Zbtb16, Zinc finger and BTB domain containing 16, Mus musculus

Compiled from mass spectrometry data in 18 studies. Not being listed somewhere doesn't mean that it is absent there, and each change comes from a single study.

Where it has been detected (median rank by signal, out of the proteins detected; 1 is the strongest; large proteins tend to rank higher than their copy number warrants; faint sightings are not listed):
quadriceps muscle | no. 1000 of 3100 (1 study)
retinal progenitor cells | no. 1400 of 4700 (1 study)
hippocampal neurons | no. 2800 of 8000 (1 study)
spermatogonia | no. 2800 of 4600 (1 study)
posterior presomitic mesoderm | no. 4200 of 7400 (1 study)
thoracic aorta | no. 4600 of 7900 (1 study)
hippocampus | no. 4700 of 7600 (2 studies, 4600 to 4800)
brain | no. 4800 of 7400 (3 studies, 4200 to 5700)
blood progenitor cells | no. 5300 of 8300 (1 study)
anterior presomitic mesoderm | no. 5200 of 7800 (1 study)

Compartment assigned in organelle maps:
cytoplasm | liver

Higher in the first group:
quizartinib (24 h) vs untreated — mouse Ba/F3 cells expressing FLT3-ITD with the insertion in the juxtamembrane domain — 1.7x (n=4)
quizartinib (24 h) vs untreated — mouse Ba/F3 cells expressing FLT3-ITD with the insertion in the tyrosine kinase domain — 2.1x (n=4)
120 h vs 0 h — mouse embryonic stem cell-derived gastruloids — quantified only in 120 h (n=3)

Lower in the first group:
GATA-2 -77 enhancer mutant vs wild type — FACS-sorted blood progenitor cells from mice — 2.9x (n=3)
hepatocyte Tsc1 knockout with RagA GTP vs wild type — livers of adult female mice after 24 h fasting — 1.4x (n=4)

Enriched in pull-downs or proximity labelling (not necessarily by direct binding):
PLZF pull-down vs IgG control — anti-PLZF and IgG immunoprecipitates from cultured undifferentiated spermatogonia of wild-type mice — quantified only in PLZF IP (n=2)

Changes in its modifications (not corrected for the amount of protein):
S256 phosphorylation (Q3UQ17): dexamethasone vs untreated, both insulin-stimulated — mouse 3T3-L1 adipocytes differentiated in culture — 5.6x higher (n=4)
S256 phosphorylation (Q3UQ17): dexamethasone vs untreated, both unstimulated — mouse 3T3-L1 adipocytes differentiated in culture — 4.7x higher (n=4)
S256 phosphorylation (Q3UQ17): TNF vs untreated, both unstimulated — mouse 3T3-L1 adipocytes differentiated in culture — 1.6x lower (n=4)
S307 phosphorylation (Q3UQ17): chronic insulin vs untreated, both insulin-stimulated — mouse 3T3-L1 adipocytes differentiated in culture — 2x lower (n=4)
S307 phosphorylation (Q3UQ17): dexamethasone vs untreated, both insulin-stimulated — mouse 3T3-L1 adipocytes differentiated in culture — 9.1x higher (n=4)
S307 phosphorylation (Q3UQ17): dexamethasone vs untreated, both unstimulated — mouse 3T3-L1 adipocytes differentiated in culture — 10x higher (n=4)
T282 phosphorylation (Q3UQ17): chronic insulin vs untreated, both insulin-stimulated — mouse 3T3-L1 adipocytes differentiated in culture — 2.9x lower (n=4)
T282 phosphorylation (Q3UQ17): dexamethasone vs untreated, both insulin-stimulated — mouse 3T3-L1 adipocytes differentiated in culture — 8.3x higher (n=4)
T282 phosphorylation (Q3UQ17): TNF vs untreated, both insulin-stimulated — mouse 3T3-L1 adipocytes differentiated in culture — 1.7x lower (n=4)
T282 phosphorylation (Q3UQ17): dexamethasone vs untreated, both unstimulated — mouse 3T3-L1 adipocytes differentiated in culture — 6.3x higher (n=4)